== Compounds identified in a raw cauliflower (Brassica oleracea) ethanol extract by LC-MS/MS ==

Raw cauliflower was extracted with ethanol and analysed by reversed-phase LC-MS/MS in positive ion mode. Metabolites were named by matching their fragment spectra to library spectra, which captures only part of what the vegetable contains.

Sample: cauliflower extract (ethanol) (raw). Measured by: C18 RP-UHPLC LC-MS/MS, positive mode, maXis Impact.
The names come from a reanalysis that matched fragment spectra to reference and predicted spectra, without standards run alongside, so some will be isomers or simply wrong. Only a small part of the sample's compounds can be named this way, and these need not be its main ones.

Glutamine; Guanine; Indole-3-carboxylic acid; Sinapine; Tryptophan; Tyrosine.

Sinapine, a choline ester of sinapic acid, is characteristic of Brassica species. Indole-3-carboxylic acid is consistent with the indole metabolism these plants use to make indole glucosinolates. The other matches are common primary metabolites such as amino acids and guanine.